Title: Bos taurus ABI family, member 3 (NESH) binding protein (ABI3BP) [A1L573]

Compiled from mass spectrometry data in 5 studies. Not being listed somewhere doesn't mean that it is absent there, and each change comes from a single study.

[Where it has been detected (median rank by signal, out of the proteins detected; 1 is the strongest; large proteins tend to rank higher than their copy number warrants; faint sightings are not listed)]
- vitreous humor | #150 of 1200 (1 study)
- submandibular gland | #1500 of 3100 (1 study)
- rumen epithelium | #2000 of 3000 (1 study)

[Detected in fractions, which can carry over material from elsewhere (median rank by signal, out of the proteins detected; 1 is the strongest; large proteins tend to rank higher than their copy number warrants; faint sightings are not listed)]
- vitreous humor, extracellular vesicles | #130 of 970 (1 study)
- oviduct, decellularized extracellular matrix | #670 of 2500 (1 study)

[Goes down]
- TNFα/IL-6/sIL-6R cytokines vs untreated, in culture medium of knee articular cartilage explants from 1-2-week-old calves: 3.3-fold (n=3)
- mechanical injury vs uninjured, in culture medium of knee articular cartilage explants from 1-2-week-old calves: 3.7-fold (n=3)
- injury plus cytokines vs untreated, in culture medium of knee articular cartilage explants from 1-2-week-old calves: 4-fold (n=3)
- dexamethasone vs untreated, in culture medium of knee articular cartilage explants from 1-2-week-old calves: 11-fold (n=3)